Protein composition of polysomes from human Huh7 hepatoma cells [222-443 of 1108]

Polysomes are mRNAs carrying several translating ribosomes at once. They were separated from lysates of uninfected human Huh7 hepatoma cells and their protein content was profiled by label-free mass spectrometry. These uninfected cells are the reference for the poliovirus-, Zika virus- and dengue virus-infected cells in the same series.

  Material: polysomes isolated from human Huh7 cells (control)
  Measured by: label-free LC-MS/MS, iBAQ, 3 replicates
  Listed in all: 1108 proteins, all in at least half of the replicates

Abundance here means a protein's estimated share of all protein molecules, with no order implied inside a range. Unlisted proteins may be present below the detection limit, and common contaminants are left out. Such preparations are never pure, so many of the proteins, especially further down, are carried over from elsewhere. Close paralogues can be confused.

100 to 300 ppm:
Symbol	Usual location
ACTG1	
ACTR2	cytoplasm and cytoskeleton
ACTR3	cytoplasm and cytoskeleton
ASPH	endoplasmic reticulum and sarcoplasmic reticulum membrane
ATAD3B	mitochondrion
ATP2A2	endoplasmic reticulum and sarcoplasmic reticulum membrane
ATP6V0C	cytoplasmic vesicle and clathrin-coated vesicle membrane
BCAS2	nucleus and nucleolus
CANX	endoplasmic reticulum and mitochondrion
CAPRIN1	cytoplasm and cytoplasmic ribonucleoprotein granule
CKAP4	endoplasmic reticulum and cell membrane
CLTC	cytoplasmic vesicle membrane and membrane
CLU	secreted and cytoplasm
COPB1	cytoplasm and Golgi
CSE1L	cytoplasm and nucleus
CSNK2B	nucleus
CTSA	lysosome
DAD1	endoplasmic reticulum
EBNA1BP2	nucleus and nucleolus
EEF1B2	
EEF1D	nucleus
EEF1G	
EEF2	cytoplasm and nucleus
EIF3E	cytoplasm and nucleus
EIF3G	cytoplasm and nucleus
EIF3H	cytoplasm
EIF3L	cytoplasm
ELOVL1	endoplasmic reticulum
ENO1	cytoplasm and cell membrane
ERLIN1	endoplasmic reticulum
FLOT1	cell membrane and endosome
FLOT2	cell membrane and membrane
G3BP1	cytoplasm and cytosol
GANAB	endoplasmic reticulum and Golgi
GSTP1	cytoplasm and mitochondrion
H2AC7/H2AC14/H2AC12/…	nucleus and chromosome
H3-3A/H3-7/H3-5/…	nucleus and chromosome
H4C1	nucleus and chromosome
HNRNPR	nucleus and microsome
KARS1	cytoplasm and cytosol
KPNA2	cytoplasm and nucleus
LARP1	cytoplasm and cytoplasmic granule
LARP4	cytoplasm and stress granule
MAGOHB	nucleus
MOV10	cytoplasm and p-body
MYL12A/MYL12B/MYL9	
NPM3	nucleus and nucleolus
NUP98	nucleus and nuclear pore complex
PGRMC2	membrane and nucleus
RAB11A/RAB11B	cell membrane and endosome membrane
RAB1B	cytoplasm and membrane
RAB6A/RAB6B	Golgi and cytoplasmic vesicle
RAE1	cytoplasm and nucleus
RBBP4	nucleus and chromosome
RER1	Golgi
RPS27L	
RTN4	endoplasmic reticulum and cell membrane
RUVBL1	nucleus and nucleoplasm
S100A10	
SARNP	nucleus
SEC13	cytoplasmic vesicle and copii-coated vesicle membrane
SLC39A14	cell membrane and apical cell membrane
SNRNP70	nucleus and nucleoplasm
SRSF3	nucleus and cytoplasm
SRSF7	nucleus and cytoplasm
SYNCRIP	cytoplasm and microsome
TMEM33	endoplasmic reticulum and melanosome
TPM4	cytoplasm and cytoskeleton
UBE2G2	endoplasmic reticulum and lipid droplet
UFM1	nucleus and cytoplasm
VCP	cytoplasm and cytosol

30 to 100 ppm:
Gene	Usual location
A1CF	nucleus and endoplasmic reticulum
AHSA1	cytoplasm and cytosol
AIMP1	nucleus and cytoplasm
AIMP2	cytoplasm and cytosol
AK6	cytoplasm and nucleus
ALDH18A1	mitochondrion
ANXA7	
ARPC4	cytoplasm and cytoskeleton
ATL3	endoplasmic reticulum
ATP1A1	cell membrane and basolateral cell membrane
ATP1B1	cell membrane and apical cell membrane
ATP6V1A	cytoplasm and cytosol
BACC1	nucleus
BSG	melanosome and cell membrane
BTF3	cytoplasm and nucleus
CAND1	cytoplasm and nucleus
CBX3	nucleus
CCDC47	endoplasmic reticulum and rough endoplasmic reticulum membrane
CCT2	cytoplasm
CCT4	cytoplasm and melanosome
CCT6A	cytoplasm
CD2BP2	cytoplasm and nucleus
CEPT1	endoplasmic reticulum and nucleus
CHCHD1	mitochondrion and nucleus
CHCHD3	mitochondrion and cytoplasm
CHMP4B	cytoplasm and cytosol
CLINT1	cytoplasm and perinuclear region
CLTB	cytoplasmic vesicle membrane and membrane
CNFN	cytoplasm
COPG1	cytoplasm and Golgi
CORO1C	cell membrane and cell projection
CTNND1	cell junction and adherens junction
CYB5B	mitochondrion
DBI/PRDM10	endoplasmic reticulum and Golgi
DDX18	nucleus and nucleolus
DDX39A	nucleus and cytoplasm
DPM1	endoplasmic reticulum
EDF1	cytoplasm and nucleus
EFTUD2	nucleus
EIF2S3/EIF2S3B	cytoplasm and cytosol
EIF3A	cytoplasm
EIF3C/EIF3CL	cytoplasm
EIF3K	nucleus and cytoplasm
EIF3M	cytoplasm
ELAVL1	cytoplasm and nucleus
ERP29	endoplasmic reticulum and melanosome
ETFB	mitochondrion
FADS2	endoplasmic reticulum
FAF2	cytoplasm and lipid droplet
FKBP11	membrane
FLNA	cytoplasm and cell cortex
GAPDH	cytoplasm and cytosol
GCHFR/PRDX3	nucleus and cytoplasm
GEMIN2	nucleus and gem
GLB1	lysosome and cytoplasm
GLRX3	cytoplasm and cytosol
GNB1	
H1-5	nucleus and chromosome
HAX1	mitochondrion and endoplasmic reticulum
HNRNPA0	nucleus
HNRNPAB	nucleus and cytoplasm
HNRNPK	cytoplasm and nucleus
HNRNPL	nucleus and nucleoplasm
HNRNPU	nucleus and chromosome
HNRNPUL1	nucleus
HP1BP3	nucleus and chromosome
HSD17B11	endoplasmic reticulum and lipid droplet
HSD17B12	endoplasmic reticulum
IGF2BP2	nucleus and cytoplasm
IMMT	mitochondrion
IPO5	cytoplasm and nucleus
LBR	nucleus and endoplasmic reticulum
LMNA	nucleus and nucleoplasm
LRRC59	microsome membrane and endoplasmic reticulum
MACROH2A2	nucleus and chromosome
MAPK14	cytoplasm and nucleus
MATR3	nucleus
MGST1	endoplasmic reticulum and mitochondrion
MICOS13	mitochondrion
MLLT11	nucleus and cytoplasm
MPV17	mitochondrion
MRPL48/SDSL	mitochondrion
MT-CO2	mitochondrion
MTDH	endoplasmic reticulum and nucleus
MTNR1A	cell membrane
MYADM	membrane
MYO1C	cytoplasm and nucleus
NCALD	
NCBP2	nucleus and cytoplasm
NDUFA4	mitochondrion
NONO	nucleus and nucleolus
NOP56	nucleus and nucleolus
NUP62	nucleus and nuclear pore complex
PCBP1	nucleus and cytoplasm
PCBP2	nucleus and cytoplasm
PDIA3	endoplasmic reticulum and melanosome
PDIA6	endoplasmic reticulum and cell membrane
PEG10	extracellular vesicle membrane and cytoplasm
PKHD1	cell membrane and cytoplasm
PKP2	nucleus and cell junction
PPP1CA/PPP1CB	cytoplasm and nucleus
PPT1	lysosome and secreted
PSMA7/PSMA8	cytoplasm and nucleus
PSMC4	cytoplasm and nucleus
RAB2A/RAB2B	endoplasmic reticulum and melanosome
RAB7A	cytoplasmic vesicle and phagosome membrane
RAD17/ATP5PD	nucleus and chromosome
RAN	nucleus and cytoplasm
RBM4/RBM4B	nucleus and nucleolus
RBMS1/LMOD1	nucleus
RBPMS	nucleus and cytoplasm
RCE1	endoplasmic reticulum
RCN2	endoplasmic reticulum
REEP6/PGAM5	endoplasmic reticulum and cytoplasmic vesicle
RHOA	cell membrane and cytoplasm
RPA3	nucleus
RPS6KA3	nucleus and cytoplasm
RRS1	nucleus and nucleolus
RSL1D1	nucleus and nucleolus
SEC22B	endoplasmic reticulum and Golgi
SET/SETSIP	cytoplasm and cytosol
SF3B6	nucleus
SFXN1	mitochondrion
SLC25A11	mitochondrion
SLC25A24	mitochondrion
SLIRP/CHST5	mitochondrion and nucleus
SNRNP40	nucleus
SNRPA	nucleus
SNRPB/SNRPN	cytoplasm and cytosol
SNURF	nucleus
SRSF10	nucleus and cytoplasm
SUMO1/STAMBPL1	nucleus and cytoplasm
TARDBP	nucleus and cytoplasm
TFRC	cell membrane and melanosome
TIMM23B/TIMM23	mitochondrion
TMED9	endoplasmic reticulum and Golgi
TMPO	nucleus and cytoplasm
TMX2	endoplasmic reticulum and mitochondrion
TOMM22	mitochondrion
TRA2A	nucleus
TRA2B	nucleus
UBAC2	endoplasmic reticulum
UGDH	
UGT2B10/ATP5F1C	microsome membrane and endoplasmic reticulum
VAPA	endoplasmic reticulum and cell membrane
VIL1	cytoplasm and cytoskeleton
XPO1	cytoplasm and nucleus
YWHAE	nucleus and cytoplasm
YWHAG	cytoplasm and cytosol
YWHAZ	cytoplasm and melanosome
ZNF326	nucleus